Homo sapiens CREB3 regulatory factor (CREBRF)

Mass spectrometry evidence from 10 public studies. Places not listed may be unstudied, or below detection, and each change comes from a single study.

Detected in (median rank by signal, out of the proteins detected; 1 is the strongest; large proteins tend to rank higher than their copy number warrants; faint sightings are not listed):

• HT-1080 cells	no. 5700 of 8900 (1 study)

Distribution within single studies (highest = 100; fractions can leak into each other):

• fractions of MDA-MB-231 cells: large extracellular vesicles 100, blebbisomes 24, motile vesicles 21, small extracellular vesicles 8

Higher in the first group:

• human HEK293T cells; MG132 vs DMSO in complete medium: quantified only in MG132 complete (n=4)
• human HEK293T cells; MLN4924 vs DMSO in complete medium: quantified only in MLN complete (n=4)
• human HEK293T cells; MLN4924 vs DMSO in cysteine-free medium: quantified only in MLN cys-free (n=4)
• human MM.1S multiple myeloma cells; palbociclib (24 h) vs DMSO: 1.4× (n=2)
• human NCI-H660 cells; compound T (48 h) vs DMSO: 1.6× (n=3)

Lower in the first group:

• adrenal gland tissue from children; adrenocortical tumour vs normal adrenal tissue: 1.9× (n=32)
• primary B cells isolated from human peripheral blood and cultured; EBV infection (2 days) vs uninfected: 4.8× (n=3)
• primary B cells isolated from human peripheral blood and cultured; EBV infection (4 days) vs uninfected: 12× (n=3)
• primary B cells isolated from human peripheral blood and cultured; EBV infection (7 days) vs uninfected: 13× (n=3)
• primary B cells isolated from human peripheral blood and cultured; EBV infection (14 days) vs uninfected: 11× (n=3)
• primary B cells isolated from human peripheral blood and cultured; EBV infection (28 days) vs uninfected: 5.5× (n=3)
• human HT-1080 fibrosarcoma cells; RSL3 vs vehicle (DMSO): 1.3× (n=3)

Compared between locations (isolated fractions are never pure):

• Homo sapiens CD4+ T cells; nucleus vs cytosol, resting cells: 5.1× higher (n=3)
• Homo sapiens iPSC-derived cortical neurons; neurites vs somata, wild-type ZNF804A: 4.7× lower (n=5)
• extracellular vesicles from human MDA-MB-231 breast cancer cells; MoVes vs small EVs: 2.6× higher (n=3)

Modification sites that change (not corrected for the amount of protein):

• K175 acetylation (Q8IUR6): human JJN3 multiple myeloma cells; KANSL2 knockout vs wild type: 1.4× lower (n=4)